## SEC14-like lipid binding 4 (Sec14l4), Rattus norvegicus

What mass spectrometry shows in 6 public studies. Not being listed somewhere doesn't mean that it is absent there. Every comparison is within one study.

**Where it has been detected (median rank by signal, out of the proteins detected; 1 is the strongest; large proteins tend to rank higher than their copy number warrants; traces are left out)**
- bronchoalveolar lavage fluid; #600 of 1100 (1 study)
- liver microtissues; #540 of 880 (1 study)
- lung; #1900 of 5100 (1 study)

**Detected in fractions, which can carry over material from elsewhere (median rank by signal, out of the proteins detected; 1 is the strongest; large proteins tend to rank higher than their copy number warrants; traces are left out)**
- liver, microsomes; #970 of 5400 (1 study)

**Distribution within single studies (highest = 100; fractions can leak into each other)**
- lung 100, testis 12

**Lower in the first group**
- liver of male Sprague-Dawley rats; pork protein diet vs casein diet: 3.8× (n=10)

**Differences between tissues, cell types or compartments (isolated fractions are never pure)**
- Rattus norvegicus; brain vs liver: quantified only in liver (n=3)
- Rattus norvegicus; kidney vs liver: quantified only in liver (n=3)
- Rattus norvegicus; lung vs kidney: quantified only in lung (n=4)
- Rattus norvegicus; testis vs liver: 13× lower (n=3)